# Proteins captured by an Ap4A photoaffinity probe versus a scaffold-free control probe in Escherichia coli lysate

Ap4A, a dinucleotide linked by four phosphates, accumulates in stressed cells and is proposed to signal stress. A non-hydrolysable Ap4A analog with a diazirine photo-crosslinker and desthiobiotin tag was added to E. coli lysate, crosslinked by UV light and pulled down on streptavidin. The comparison is a control compound with the same photoreactive group and tag but no Ap4A part, which reveals proteins that are labeled because of the Ap4A scaffold and not because of the linker.

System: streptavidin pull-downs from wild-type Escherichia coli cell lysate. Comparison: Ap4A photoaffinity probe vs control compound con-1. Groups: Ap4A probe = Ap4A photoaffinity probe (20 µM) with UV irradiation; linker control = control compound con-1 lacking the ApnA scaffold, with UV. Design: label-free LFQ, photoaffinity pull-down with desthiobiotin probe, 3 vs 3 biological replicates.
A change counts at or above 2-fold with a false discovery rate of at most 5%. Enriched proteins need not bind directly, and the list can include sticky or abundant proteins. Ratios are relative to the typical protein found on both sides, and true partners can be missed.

Of 195 proteins compared, 35 were enriched.

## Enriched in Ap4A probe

| gene | description | fold | consistent replicates |
| --- | --- | --- | --- |
| folD | Bifunctional protein FolD | 350x | 3/3 |
| ackA | Acetate kinase | 310x | 3/3 |
| acs | Acetyl-coenzyme A synthetase | 120x | 3/3 |
| guaA | GMP synthase [glutamine-hydrolyzing] | 110x | 3/3 |
| thrS | Threonine--tRNA ligase | 100x | 2/2 |
| kdgK | 2-dehydro-3-deoxygluconokinase | 83x | 3/3 |
| nagB | Glucosamine-6-phosphate deaminase | 53x | 3/3 |
| deoB | Phosphopentomutase | 48x | 3/3 |
| pepN | Aminopeptidase N | 38x | 3/3 |
| maeB | NADP-dependent malic enzyme | 36x | 3/3 |
| tdh | L-threonine 3-dehydrogenase | 34x | 3/3 |
| glf | UDP-galactopyranose mutase | 24x | 3/3 |
| pepQ | Xaa-Pro dipeptidase | 18x | 3/3 |
| gcvT | Aminomethyltransferase | 16x | 3/3 |
| pgk | Phosphoglycerate kinase | 16x | 3/3 |
| mdh | Malate dehydrogenase | 16x | 3/3 |
| deoD | Purine nucleoside phosphorylase DeoD-type | 15x | 3/3 |
| dut | Deoxyuridine 5'-triphosphate nucleotidohydrolase | 12x | 3/3 |
| cysK | Cysteine synthase A | 12x | 3/3 |
| sucB | Dihydrolipoyllysine-residue succinyltransferase component of 2-oxoglutarate dehydrogenase complex | 9.9x | 3/3 |
| tnaA | Tryptophanase | 9.7x | 3/3 |
| hldE | Bifunctional protein HldE | 9.3x | 2/2 |
| pepP | Xaa-Pro aminopeptidase | 8.7x | 3/3 |
| ftnA | Bacterial non-heme ferritin | 8.6x | 3/3 |
| fre | NAD(P)H-flavin reductase | 8.4x | 3/3 |
| pykA | Pyruvate kinase II | 8.4x | 2/2 |
| gyrA | DNA gyrase subunit A | 7.1x | 2/2 |
| yqjD | Uncharacterized protein YqjD | 5.8x | 2/2 |
| moaB | Molybdenum cofactor biosynthesis protein B | 5.2x | 2/2 |
| fumA | Fumarate hydratase class I, aerobic | 3x | 2/2 |

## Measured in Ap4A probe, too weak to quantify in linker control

| gene | protein | replicates detected |
| --- | --- | --- |
| ahpF | Alkyl hydroperoxide reductase subunit F | 3/3 |
| uxaB | Altronate oxidoreductase | 3/3 |
| dcd | dCTP deaminase | 3/3 |
| yhjJ | Protein YhjJ | 3/3 |
| yahK | Aldehyde reductase YahK | 3/3 |

Nucleotide-using enzymes are prominent, among them acetate kinase, acetyl-CoA synthetase, GMP synthase, threonyl-tRNA synthetase and dUTPase. Several central metabolic enzymes such as malate dehydrogenase, NADP-dependent malic enzyme and phosphoglycerate kinase also rise, in line with a broad link of Ap4A to metabolism.